Protein changes in Streptomyces coelicolor M1152 mycelium before and after phosphate depletion (65 h vs 33 h)

M1152 is an engineered S. coelicolor host lacking the actinorhodin, undecylprodigiosin, coelimycin and calcium-dependent antibiotic clusters and carrying an rpoB point mutation, designed for expressing foreign biosynthetic gene clusters. In batch fermentation on glucose and glutamate it exhausts phosphate at about 47 h. Mycelium late in the stationary phase, at 65 h, is compared with growing mycelium at 33 h.

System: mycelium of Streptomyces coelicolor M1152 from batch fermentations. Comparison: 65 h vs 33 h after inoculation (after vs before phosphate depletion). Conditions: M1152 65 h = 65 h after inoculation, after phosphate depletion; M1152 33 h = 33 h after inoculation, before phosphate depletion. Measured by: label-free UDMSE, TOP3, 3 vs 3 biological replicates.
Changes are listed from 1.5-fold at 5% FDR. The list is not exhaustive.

Of 1693 proteins tested, 238 were higher and 168 lower in “M1152 65 h” than in “M1152 33 h”.

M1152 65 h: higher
Id	Description	Fold change	Same direction in	q
SCO4142	phosphate-binding protein precursor	73×	3/3	3e-06
SCO4880	putative transferase	19×	3/3	0.0002
pstB	Phosphate import ATP-binding protein PstB	19×	3/3	2e-05
SCO3790	PhoX family protein	15×	3/3	6e-05
SCO1773	putative L-alanine dehydrogenase	13×	3/3	5e-05
SCO4230	putative response regulator	11×	3/3	0.002
SCO5140	Cytokinin riboside 5'-monophosphate phosphoribohydrolase	10×	3/3	0.0002
SCO0617	Probable phosphoketolase	9.6×	3/3	0.0002
SCO4633	NAD(P)-binding domain-containing protein	8.8×	2/2	0.003
sti1	Subtilase-type protease inhibitor	8.7×	3/3	0.002
SCO1290	putative secreted alkaline phosphatase	8.3×	3/3	0.004
SCO2726	methylmalonic acid semialdehyde dehydrogenase	7.9×	3/3	0.01
SCO1813	putative gntR-family transcriptional regulator	7×	3/3	0.002
SCO5676	putative 4-aminobutyrate aminotransferase	6.8×	3/3	0.0002
SCO2191	putative oxidoreductase	6.5×	3/3	0.0007
SCO2444	putative fatty acid synthase	6.4×	2/2	0.01
SCO1463	putative transcriptional regulator	6.3×	3/3	0.003
SCO1906	putative secreted protein	5.6×	3/3	0.004
SCO4228	putative phosphate transport system regulator	5.5×	3/3	2e-05
SCO5444	putative glycogen phosphorylase	5.3×	3/3	0.0001
SCO0498	putative peptide monooxygenase	5×	3/3	0.0002
SCO7221	putative polyketide synthase.	5×	3/3	0.01
SCO4401	putative lipoprotein	4.6×	3/3	0.003
SCO2494	putative pyruvate phosphate dikinase	4.6×	3/3	0.001
alc	Probable allantoicase	4.5×	3/3	0.0004
glpK2	Glycerol kinase 2	4.5×	3/3	0.002
SCO0386	putative asparagine synthetase	4.5×	3/3	0.002
SCO4884	putative lipoprotein	4.4×	3/3	0.0009
SCO2275	putative lipoprotein.	4.4×	3/3	0.003
SCO7269	DinB-like domain-containing protein	4.3×	3/3	0.001
SCO2371	pyruvate dehydrogenase E1 component	4.3×	3/3	0.0002
SCO2822	putative decarboxylase	4.1×	3/3	0.01
SCO0392	putative methyltransferase	3.9×	3/3	0.0002
nuoG	NADH-quinone oxidoreductase subunit G	3.9×	3/3	0.002
SCO2469	putative reductase	3.9×	3/3	0.003
bfr	Bacterioferritin	3.8×	3/3	0.02
hemC2	Porphobilinogen deaminase 2	3.7×	2/2	0.009
SCO0208	pyruvate phosphate dikinase	3.6×	3/3	0.0009
SCO2065	DUF2252 domain-containing protein	3.6×	3/3	0.003
SCO0382	UDP-glucose/GDP-mannose family dehydrogenase (putative secreted protein)	3.5×	3/3	0.0002
SCO0398	putative glycosyl transferase	3.5×	3/3	0.0008
SCO0186	putative phytoene dehydrogenase (phytoene desaturase) (putative secreted protein)	3.3×	3/3	0.0008
SCO0395	putative epimerase/dehydratase	3.3×	3/3	0.0005
SCO2257	probable ABC transporter_ ATP-binding component.	3.1×	3/3	0.0008
SCO4878	putative glycosyltransferase	3.1×	3/3	0.008
SCO5038	putative integral membrane protein	3.1×	3/3	0.009
SCO3053	putative secreted esterase	3.1×	2/2	0.008
SCO3623	putative transcriptional regulator	3.1×	3/3	0.02
SCO3398	putative dihydropteroate synthase	3×	3/3	0.007
nuoD2	NADH-quinone oxidoreductase subunit D 2	3×	3/3	0.04
SCO1223	ornithine aminotransferase	3×	3/3	0.008
SCO0198	UspA domain-containing protein	3×	3/3	0.003
SCO0394	PIG-L family deacetylase	2.9×	3/3	0.003
SCO5783	RCK C-terminal domain-containing protein	2.9×	3/3	0.009
SCO2838	putative secreted endoglucanase.	2.9×	3/3	0.002
SCO2375	putative secreted protein	2.9×	3/3	0.005
SCO1836	putative stress-like protein	2.8×	3/3	0.0003
arc	Proteasome-associated ATPase	2.8×	3/3	0.003
SCO1671	ATP-binding domain-containing protein	2.8×	3/3	0.01
pafA	Pup--protein ligase	2.7×	3/3	0.001
SCO0179	putative zinc-containing dehydrogenase	2.7×	3/3	0.003
kdpB	Potassium-transporting ATPase ATP-binding subunit	2.7×	3/3	0.002
SCO5806	TerD domain-containing protein	2.7×	3/3	0.0002
vdh	Valine dehydrogenase	2.7×	3/3	0.003
SCO4246	Gp5/Type VI secretion system Vgr protein OB-fold domain-containing protein	2.7×	3/3	0.003
SCO3929	Tetratricopeptide repeat protein	2.6×	3/3	0.003
SCO2386	PucR family transcriptional regulator	2.6×	3/3	0.008
SCO3119	Unknown Entry	2.6×	3/3	0.01
SCO3401	putative hydroxymethyldihydropteridine pyrophosphokinase	2.5×	3/3	0.02
SCO1654	putative two-component response regulator	2.5×	3/3	0.02
SCO0736	putative secreted protein	2.5×	3/3	0.02
SCO5476	oligopeptide transport integral membrane protein	2.5×	2/2	0.04
SCO6211	putative uricase	2.5×	2/2	0.02
SCO3407	Zinc-dependent metalloprotease	2.5×	3/3	0.001
SCO0389	putative lipoprotein	2.4×	3/3	0.04
SCO4948	nitrate reductase beta chain NarH3	2.4×	3/3	0.02
SCO2520	putative membrane protein	2.4×	3/3	0.04
SCO1199	putative oxidoreductase	2.4×	3/3	0.01
SCO1366	Transcription regulator PadR N-terminal domain-containing protein	2.4×	3/3	0.02
clpX	ATP-dependent Clp protease ATP-binding subunit ClpX	2.4×	3/3	0.002
SCO4595	putative oxidoreductase	2.4×	3/3	0.0008
SCO5395	putative ABC transporter ATP-binding subunit	2.4×	3/3	0.03
SCO4594	putative oxidoreductase	2.4×	3/3	0.0009
SCO2902	dITP/XTP pyrophosphatase	2.3×	3/3	0.02
SCO4411	putative calcium binding protein	2.3×	3/3	0.002
SCO4584	putative membrane protein	2.3×	3/3	0.002
nuoB1	NADH-quinone oxidoreductase subunit B 1	2.3×	3/3	0.005
SCO5192	ABC1 atypical kinase-like domain-containing protein	2.3×	3/3	0.01
SCO3653	putative two-component system regulator	2.3×	3/3	0.01
ruvC	Crossover junction endodeoxyribonuclease RuvC	2.3×	3/3	0.04
prcB	Proteasome subunit beta	2.3×	3/3	0.002
SCO5686	putative lipoprotein	2.3×	3/3	0.006
SCO1627	putative ATP-GTP binding protein	2.2×	3/3	0.02
SCO0167	UspA domain-containing protein	2.2×	3/3	0.005
SCO4075	ABC transport protein_ ATP-binding subunit	2.2×	3/3	0.007
rsbV	Anti-sigma-B factor antagonist	2.2×	3/3	0.02
SCO0219	putative nitrate reductase delta chain NarI2	2.2×	3/3	0.04
SCO2582	Peptidase M48 domain-containing protein	2.2×	3/3	0.03
SCO2770	agmatinase	2.2×	3/3	0.007
SCO0174	putative DNA-binding protein	2.1×	3/3	0.01
SCO5478	oligopeptide transport system integral membrane protein	2.1×	3/3	0.01
SCO4198	putative DNA-binding protein	2.1×	3/3	0.01
SCO3958	ABC transporter ATP-binding protein	2.1×	3/3	0.003
prcA	Proteasome subunit alpha	2.1×	3/3	0.0003
SCO0197	Pyridoxamine 5'-phosphate oxidase family protein	2.1×	3/3	0.02
SCO5398	VOC domain-containing protein	2.1×	2/2	0.04
SCO4986	putative D-aminoacylase	2.1×	3/3	0.02
SCO1388	putative mannose-1-phosphate guanyltransferase	2×	3/3	0.007
SCO2878	Uncharacterized protein	2×	3/3	0.006
SCO6199	secreted esterase	2×	3/3	0.04
SCO3328	Helix-turn-helix domain-containing protein	2×	3/3	0.03
SCO0913	hypothetical protein	2×	3/3	0.01
SCO2885	Carboxymuconolactone decarboxylase-like domain-containing protein	2×	3/3	0.02
SCO3546	putative small secreted protein	2×	3/3	0.05
SCO2999	Uncharacterized protein	2×	3/3	0.003
SCO0199	putative alcohol dehydrogenase	2×	3/3	0.04
pyrR	Bifunctional protein PyrR	2×	3/3	0.02
SCO0546	pyruvate carboxylase	2×	3/3	0.03
SCO2691	Uncharacterized protein	1.9×	3/3	0.04
SCO6772	Tyrosine specific protein phosphatases domain-containing protein	1.9×	3/3	0.009
SCO2900	putative membrane protein.	1.9×	3/3	0.001
SCO0682	Uncharacterized protein	1.9×	3/3	0.001
SCO4199	Heparin-binding hemagglutinin	1.9×	3/3	0.0002
SCO6061	putative oxidoreductase	1.9×	3/3	0.02
SCO2548	putative Hit-family protein.	1.9×	3/3	0.01
SCO4328	putative lipoprotein	1.9×	3/3	0.01
SCO6549	Methyltransferase domain-containing protein	1.9×	3/3	0.02
SCO0387	putative bi-domain oxidoreductase	1.9×	3/3	0.002
SCO5678	putative regulatory protein	1.9×	3/3	0.01
SCO3307	SAM-dependent methyltransferase	1.9×	3/3	0.04
SCO1839	putative transcriptional regulator	1.9×	3/3	0.01
dxs2	1-deoxy-D-xylulose-5-phosphate synthase 2	1.8×	3/3	0.03
SCO2168	PspA/IM30 family protein	1.8×	3/3	0.0008
menG	Demethylmenaquinone methyltransferase	1.8×	3/3	0.01
SCO2668	VWFA domain-containing protein	1.8×	3/3	0.01
SCO3079	putative thiolase	1.8×	3/3	0.02
SCO5136	putative aminotransferase	1.8×	3/3	0.03
SCO2367	TerD domain-containing protein	1.8×	3/3	0.002
SCO1506	conserved ATP/GTP binding protein	1.8×	3/3	0.04
SCO6076	putative dipeptidase	1.8×	3/3	0.04
SCO2362	Phosphoribosyltransferase	1.8×	3/3	0.03
SCO3210	putative 2-dehydro-3-deoxyheptonate aldolase	1.8×	3/3	0.04
msrA	Peptide methionine sulfoxide reductase MsrA	1.8×	3/3	0.03
pckG	Phosphoenolpyruvate carboxykinase [GTP]	1.8×	3/3	0.003
SCO2338	putative O-methyltransferase	1.7×	3/3	0.03
SCO1868	Aminotransferase class V domain-containing protein	1.7×	3/3	0.05
SCO0379	catalase (EC 1.11.1.6)	1.7×	3/3	0.0009
SCO2088	putative UDP-N-acetylmuramoylalanyl-D-glutamyl- 2_6-diaminopimelate- D-alanyl-alanyl ligase	1.7×	3/3	0.04
SCO1410	putative GntR-family transcriptional regulator.	1.7×	3/3	0.05
SCO3647	DUF3151 domain-containing protein	1.7×	3/3	0.04
SCO0769	putative aldo/keto reductase	1.7×	3/3	0.01
SCO5408	AIM24 family protein	1.7×	3/3	0.03
SCO2447	Trypsin-co-occurring domain-containing protein	1.7×	3/3	0.02
ppc	Phosphoenolpyruvate carboxylase	1.7×	3/3	0.002
SCO6531	putative ATP/GTP binding protein	1.7×	3/3	0.02
tri1	Tricorn protease homolog 1	1.7×	3/3	0.002
SCO6766	Radical SAM core domain-containing protein	1.7×	3/3	0.02
SCO4185	Asparaginase	1.7×	3/3	0.04
SCO2356	putative membrane protein	1.7×	3/3	0.04
SCO1952	Nucleotide-binding protein SCO1952	1.7×	3/3	0.009
SCO2524	Uncharacterized protein	1.6×	3/3	0.02
SCO4254	Uncharacterized protein	1.6×	3/3	0.02
SCO3617	DUF5063 domain-containing protein	1.6×	3/3	0.03
SCO0516	putative lipoprotein	1.6×	3/3	0.04
SCO6762	putative phytoene dehydrogenase	1.6×	3/3	0.05
SCO5385	putative 3-hydroxybutyryl-coA dehydrogenase	1.6×	3/3	0.01
SCO4580	putative fumarylacetoacetase	1.6×	3/3	0.02
SCO6027	acetyl-coa acetyltransferase (thiolase)	1.6×	3/3	0.03
SCO0200	UspA domain-containing protein	1.6×	3/3	0.009
SCO7481	Co-chaperone DjlA N-terminal domain-containing protein	1.6×	3/3	0.003
SCO3622	putative aminotransferase	1.6×	3/3	0.01
SCO2603	putative integrase	1.6×	3/3	0.02
SCO0168	possible regulator protein	1.6×	3/3	0.04
SCO0622	putative tetR-family transcriptional regulator	1.6×	3/3	0.03
SCO4895	putative ECF sigma factor	1.6×	3/3	0.01
glnA	Glutamine synthetase	1.6×	3/3	0.008
SCO5035	putative ABC transporter ATP-binding protein	1.6×	3/3	0.04
SCO5244	anti-sigma factor	1.6×	3/3	0.03
SCO1676	putative peptidase	1.6×	3/3	0.01
SCO5113	BldKB_ putative ABC transport system lipoprotein	1.5×	3/3	0.008
ribH	6,7-dimethyl-8-ribityllumazine synthase	1.5×	3/3	0.01
SCO5331	putative DNA methylase	1.5×	3/3	0.05
SCO5657	aldehyde dehydrogenase	1.5×	3/3	0.008
SCO5262	putative dehydrogenase	1.5×	3/3	0.04
SCO1937	putative glucose-6-phosphate 1-dehydrogenase	1.5×	3/3	0.02
SCO3405	putative hypoxanthine phosphoribosyltransferase	1.5×	3/3	0.04
SCO5423	pyruvate kinase	1.5×	3/3	0.003

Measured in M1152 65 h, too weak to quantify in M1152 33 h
Gene	Protein name	Replicates detected
SCO4881	putative polysaccharide biosynthesis related protein	3/3
SCO2286	putative alkaline phosphatase	3/3
SCO1196	putative secreted protein	3/3
SCO4272	putative mutT-like protein	3/3
SCO4141	phosphate ABC transport system permease protein	3/3
SCO2577	conserved hypothetical protein	3/3
SCO0315	putative decarboxylase	3/3
SCO6164	Zinc finger DksA/TraR C4-type domain-containing protein	3/3
SCO4873	Class I SAM-dependent methyltransferase	3/3
SCO1954	XRE family transcriptional regulator	3/3
nuoI1	NADH-quinone oxidoreductase subunit I 1	3/3
SCO4428	putative secreted protein	3/3
SCO0458	Beta-glucosidase (EC 3.2.1.21)	3/3
SCO0406	HEAT repeat domain-containing protein	3/3
SCO2413	putative secreted protein	3/3
SCO2021	DUF541 domain-containing protein	3/3
SCO6279	putative diaminobutyrate-pyruvate aminotransferase	3/3
SCO5746	DegT/DnrJ/EryC1/StrS aminotransferase	3/3
SCO4985	Trypsin-like peptidase domain-containing protein	3/3
SCO4877	Uncharacterized protein	3/3
SCO6475	putative oxidoreductase	3/3
sapA	Spore-associated protein A	3/3
SCO2001	putative secreted protein	3/3
SCO0627	putative ATP utilising protein	3/3
SCO1905	TROVE domain-containing protein	3/3
SCO1048	putative secreted protein	3/3
SCO4875	putative sugar transferase	3/3
SCO6145	Polymerase/histidinol phosphatase N-terminal domain-containing protein	3/3
SCO0287	putative regulatory protein	3/3
SCO4879	Uncharacterized protein	3/3
SCO4113	FAD dependent oxidoreductase domain-containing protein	3/3
SCO1273	putative reductase	3/3
SCO6045	UPF0276 protein SCO6045	3/3
SCO0709	putative branched-chain amino acid transport ATP- binding protein.	3/3
SCO0384	putative membrane protein	3/3
SCO1089	Uncharacterized protein	3/3
SCO5692	putative transcriptional regulator	3/3
SCO3644	putative lipase/esterase	3/3
SCO4039	tRNA adenosine deaminase-associated protein	3/3
SCO0605	putative araC-family transcriptional regulator	3/3
SCO0921	GNAT family N-acetyltransferase	3/3
SCO2265	SPOR domain-containing protein	3/3
SCO2967	putative carboxy-terminal processing protease precursor	3/3
SCO6292	putative dihydropicolinate synthase	3/3
SCO6059	Indole-3-glycerol phosphate synthase	3/3
SCO2491	putative oxidoreductase	3/3
SCO3834	putative 3-Hydroxyacyl-CoA dehydrogenase	3/3
SCO2470	Deoxyguanosinetriphosphate triphosphohydrolase-like protein	3/3
htpX2	Protease HtpX homolog 2	3/3
SCO5941	aminotransferase	3/3
SCO2125	Endonuclease/exonuclease/phosphatase domain-containing protein	3/3

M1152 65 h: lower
Id	Protein name	Fold change	Same direction in	q
SCO3104	DNA methylase adenine-specific domain-containing protein	36×	2/2	3e-05
SCO2377	putative aldo/keto reductase	18×	3/3	0.0002
SCO2210	glutamine synthetase	11×	3/3	0.0001
SCO6008	probable transcriptional repressor protein	10×	3/3	0.002
SCO0888	putative secreted protein	6.1×	3/3	0.001
SCO0203	putative two-component sensor	5.3×	3/3	0.0004
SCO6098	sulfate adenylyltransferase subunit 2	5×	3/3	0.0002
SCO5289	putative two component sensor kinase	4.7×	3/3	0.0009
SCO2461	putative secreted protein	4.4×	3/3	0.003
SCO1086	Transglutaminase-like domain-containing protein	4.3×	3/3	0.0002
SCO1036	putative phosphotriesterase-family protein	4.1×	2/2	0.01
nrdJ	Vitamin B12-dependent ribonucleotide reductase	3.9×	3/3	0.003
SCO2594	Exopolysaccharide phosphotransferase SCO2594	3.8×	3/3	0.0003
SCO1544	Thioredoxin domain-containing protein	3.7×	3/3	0.007
SCO3157	putative penicillin-binding protein (putative secreted protein)	3.6×	2/2	0.04
SCO1895	Probable 5-dehydro-4-deoxyglucarate dehydratase 1	3.5×	2/2	0.01
SCO1405	putative heat shock protein (hsp90-family)	3.4×	3/3	0.008
SCO2164	putative integral membrane efflux protein	3.3×	3/3	0.0002
SCO4739	putative lipoprotein	3.3×	3/3	0.006
argG	Argininosuccinate synthase	3.3×	3/3	0.0009
SCO2593	Uncharacterized protein	3.3×	3/3	0.001
SCO6097	sulfate adenylyltransferase subunit 1	3.1×	3/3	0.001
leuA	2-isopropylmalate synthase	3.1×	3/3	0.005
SCO6095	putative ABC transporter ATP-binding protein	3×	2/2	0.009
SCO5032	alkyl hydroperoxide reductase	3×	3/3	0.0002
SCO1766	putative glycohydrolase	3×	3/3	0.003
SCO7417	putative cytochrome P450-family protein.	3×	3/3	0.001
SCO7404	SAM-dependent methyltransferase	3×	2/2	0.01
priA	Phosphoribosyl isomerase A	3×	3/3	0.0005
SCO3897	Uncharacterized protein	2.9×	3/3	0.005
SCO3999	putative lipoprotein	2.8×	2/2	0.008
SCO5293	putative oxygenase subunit	2.8×	3/3	0.0001
SCO5836	DNA gyrase-like protein	2.6×	3/3	0.0008
SCO1849	cobalamin biosynthesis protein.	2.6×	3/3	0.002
SCO3111	putative ABC transport system ATP-binding protein	2.6×	3/3	0.002
SCO1404	Tetratricopeptide repeat protein	2.6×	3/3	0.003
leuD	3-isopropylmalate dehydratase small subunit	2.6×	3/3	0.0006
SCO5973	putative phosphatase	2.5×	2/2	0.01
SCO3306	putative aminotransferase	2.5×	3/3	0.02
SCO4797	putative ATP-dependent DNA helicase II	2.5×	3/3	0.005
SCO7770	Tetratricopeptide repeat protein	2.5×	3/3	0.04
SCO2828	probable amino acid ABC transporter protein_ solute-binding component.	2.5×	2/2	0.02
SCO2093	carbonic anhydrase	2.5×	3/3	0.02
SCO5584	nitrogen regulatory protein P-II	2.5×	2/2	0.04
SCO5329	DUF262 domain-containing protein	2.4×	3/3	0.01
SCO2625	Uncharacterized N-acetyltransferase SCO2625	2.4×	3/3	0.0008
glmM	Phosphoglucosamine mutase	2.4×	3/3	0.004
aroB	3-dehydroquinate synthase	2.4×	3/3	0.01
SCO0681	putative ferredoxin/ferredoxin-NADP reductase (putative secreted protein)	2.3×	3/3	0.005
SCO2592	Exopolysaccharide phosphotransferase SCO2592	2.3×	3/3	0.002
SCO1623	FAD-binding FR-type domain-containing protein	2.3×	3/3	0.02
SCO4541	putative membrane protein	2.3×	2/2	0.02
SCO3808	Maleylpyruvate isomerase family mycothiol-dependent enzyme	2.3×	3/3	0.0008
SCO6795	conserved hypothetical protein SC1A2.04.	2.3×	3/3	0.04
SCO3285	putative large glycine/alanine rich protein	2.3×	3/3	0.02
SCO7040	glyceraldehyde-3-phosphate dehydrogenase	2.3×	3/3	0.02
uvrA	UvrABC system protein A	2.2×	3/3	0.02
SCO3089	putative ABC transporter ATP-binding protein	2.2×	3/3	0.05
SCO3097	putative secreted protein	2.2×	3/3	0.001
SCO7102	Uncharacterized protein	2.2×	3/3	0.003
tuf1	Elongation factor Tu-1	2.2×	3/3	0.02
SCO2384	Uncharacterized protein	2.2×	3/3	0.02
msiK	Diacetylchitobiose uptake system ATP-binding protein MsiK	2.2×	3/3	0.003
SCO5998	putative UDP-N-acetylglucosamine transferase	2.2×	3/3	0.04
argC	N-acetyl-gamma-glutamyl-phosphate reductase	2.1×	3/3	0.02
SCO4232	putative transcriptional factor regulator	2.1×	3/3	0.01
SCO0580	putative glycerone kinase	2.1×	3/3	0.05
SCO7463	putative sensor histidine kinase	2.1×	3/3	0.01
SCO6349	putative transcriptional regulator	2.1×	3/3	0.04
SCO7464	hypothetical protein	2.1×	3/3	0.007
SCO4242	putative membrane protein	2.1×	3/3	0.03
SCO7705	putative oxidoreductase	2.1×	3/3	0.02
SCO6431	putative peptide synthase	2.1×	3/3	0.02
nadK2	NAD kinase 2	2.1×	3/3	0.02
SCO2321	putative secreted protein	2.1×	3/3	0.03
SCO4488	putative serine/threonine protein kinase	2×	3/3	0.05
SCO2026	putative glutamate synthase large subunit	2×	3/3	0.03
SCO3372	putative large ATP-binding protein	2×	3/3	0.01
rplI	Large ribosomal subunit protein bL9	2×	3/3	0.0002
SCO3196	putative fructose-specific permease	2×	3/3	0.03
SCO6009	solute-binding protein	2×	3/3	0.002
SCO4091	putative DNA-binding protein	2×	3/3	0.002
SCO7013	putative sugar-binding lipoprotein.	2×	3/3	0.02
SCO0512	putative regulatory protein	2×	3/3	0.03
SCO3110	putative ABC transport system integral membrane protein	2×	3/3	0.005
SCO2313	putative membrane protein	2×	2/2	0.04
SCO3950	Hydrolase	2×	3/3	0.03
SCO7486	putative ROK-family transcriptional regulator	2×	3/3	0.05
glyQS	Glycine--tRNA ligase	2×	3/3	0.0009
SCO4505	cold shock protein	1.9×	3/3	0.002
SCO6102	putative nitrite/sulphite reductase	1.9×	3/3	0.02
SCO2116	putative secreted protein	1.9×	3/3	0.04
argH	Argininosuccinate lyase	1.9×	3/3	0.002
scbA	2-oxo-3-(phosphooxy)propyl 3-oxoalkanoate synthase	1.9×	3/3	0.002
SCO5151	Uncharacterized protein	1.9×	2/2	0.04
SCO5355	threonine synthase	1.9×	3/3	0.0009
carA	Carbamoyl phosphate synthase small chain	1.9×	3/3	0.004
SCO6753	putative nucleotide sugar-1-phosphate transferase	1.9×	3/3	0.007
SCO5738	Uncharacterized zinc protease SCO5738	1.9×	2/2	0.04
argJ	Arginine biosynthesis bifunctional protein ArgJ	1.9×	3/3	0.008
SCO5104	PAS domain-containing protein	1.9×	3/3	0.008
SCO2789	glucosamine-fructose-6-phosphate aminotransferase	1.9×	3/3	0.002
hemA	Glutamyl-tRNA reductase	1.9×	3/3	0.03
SCO4165	DUF1416 domain-containing protein	1.8×	3/3	0.003
SCO5390	putative alkanal monooxygenase (luciferase)	1.8×	3/3	0.02
SCO0858	Nuclear transport factor 2 family protein	1.8×	3/3	0.02
nadA	Quinolinate synthase	1.8×	3/3	0.004
infA	Translation initiation factor IF-1	1.8×	3/3	0.001
rpsM	Small ribosomal subunit protein uS13	1.8×	3/3	0.006
leuC	3-isopropylmalate dehydratase large subunit	1.8×	3/3	0.008
SCO4683	NADP-specific glutamate dehydrogenase	1.8×	3/3	0.002
SCO4470	putative phosphoglycerate mutase	1.8×	3/3	0.02
SCO2910	putative cysteine synthase	1.8×	3/3	0.01
upp	Uracil phosphoribosyltransferase	1.8×	3/3	0.01
SCO4699	putative Rhs protein	1.8×	3/3	0.03
SCO5261	putative malate oxidoreductase	1.8×	3/3	0.002
rplS	Large ribosomal subunit protein bL19	1.8×	3/3	0.001
SCO3884	conserved hypothetical protein	1.7×	3/3	0.01
SCO3877	putative 6-phosphogluconate dehydrogenase	1.7×	3/3	0.01
tal1	Transaldolase 1	1.7×	3/3	0.002
secY	Protein translocase subunit SecY	1.7×	3/3	0.02
infB	Translation initiation factor IF-2	1.7×	3/3	0.003
moaC	Cyclic pyranopterin monophosphate synthase	1.7×	3/3	0.03
argF	Ornithine carbamoyltransferase	1.7×	3/3	0.05
pyrH	Uridylate kinase	1.7×	3/3	0.004
dapD	2,3,4,5-tetrahydropyridine-2,6-dicarboxylate N-succinyltransferase	1.7×	3/3	0.001
SCO6216	Acyl-CoA thioesterase	1.7×	3/3	0.03
SCO3887	putative partitioning or sporulation protein	1.7×	3/3	0.04
SCO4645	aspartate aminotransferase	1.7×	3/3	0.007
SCO0247	Sporulation protein	1.7×	3/3	0.001
SCO3761	Uncharacterized protein	1.7×	3/3	0.05
mshD	Mycothiol acetyltransferase	1.7×	3/3	0.05
SCO4677	putative regulatory protein	1.7×	3/3	0.009
SCO2243	putative TetR-family transcriptional regulator.	1.7×	3/3	0.05
SCO1254	putative adenylosuccino lyase	1.7×	3/3	0.01
SCO3977	putative protease (putative secreted protein)	1.6×	3/3	0.01
SCO6267	NmrA-like domain-containing protein	1.6×	3/3	0.003
mqnA	Chorismate dehydratase	1.6×	3/3	0.04
SCO3859	putative DNA-binding protein	1.6×	3/3	0.009
SCO4837	serine hydroxymethyltransferase	1.6×	3/3	0.002
SCO1701	putative acyl-CoA dehydrogenase	1.6×	3/3	0.03
SCO6638	GmrSD restriction endonucleases N-terminal domain-containing protein	1.6×	3/3	0.003
SCO5515	probable D-3-phosphoglycerate dehydrogenase	1.6×	3/3	0.001
purQ	Phosphoribosylformylglycinamidine synthase subunit PurQ	1.6×	3/3	0.05
SCO3766	Sporulation protein	1.6×	3/3	0.05
SCO1423	putative glycosyl transferase.	1.6×	3/3	0.02
infC	Translation initiation factor IF-3	1.6×	3/3	0.001
SCO4921	putative acyl-CoA carboxylase complex A subunit	1.6×	3/3	0.005
SCO4399	Transcriptional regulator	1.6×	3/3	0.05
SCO2067	putative membrane protein	1.6×	3/3	0.01
SCO2105	putative transcriptional regulatory protein	1.6×	3/3	0.03
SCO6663	transketolase B	1.5×	3/3	0.02
rpsS	Small ribosomal subunit protein uS19	1.5×	3/3	0.03
SCO1346	putative 3-oxoacyl-[acyl-carrier protein] reductase	1.5×	3/3	0.04
SCO1815	probable 3-oxacyl-(acyl-carrier-protein) reductase	1.5×	3/3	0.01
ectB	Diaminobutyrate--2-oxoglutarate transaminase	1.5×	3/3	0.04
rnc	Ribonuclease 3	1.5×	3/3	0.04

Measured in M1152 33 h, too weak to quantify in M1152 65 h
Id	Protein name	Replicates detected
SCO2557	DUF3097 domain-containing protein	3/3
SCO6981	probable ABC transport protein_ ATP-binding component.	3/3
SCO3606	putative regulator	3/3
SCO3962	prephenate dehydratase	3/3
SCO3505	putative secreted substrate binding protein	3/3
pkaB	Serine/threonine-protein kinase PkaB	3/3
SCO5291	hypothetical protein	3/3
SCO7056	putative gntR-family transcriptional regulator	3/3
SCO7147	putative ketoreductase	3/3
SCO4869	methylmalonyl CoA mutase	3/3
SCO0737	putative oxidoreductase	3/3

The phosphate-binding protein SCO4142 shows the largest rise, joined by PstB, the permease SCO4141, the phosphate regulators SCO4228 and SCO4230, and secreted alkaline phosphatases SCO1290 and SCO2286, the hallmark response to phosphate starvation. The putative polyketide synthase SCO7221 also increases, suggesting that some secondary metabolism remains active in this cluster-depleted host.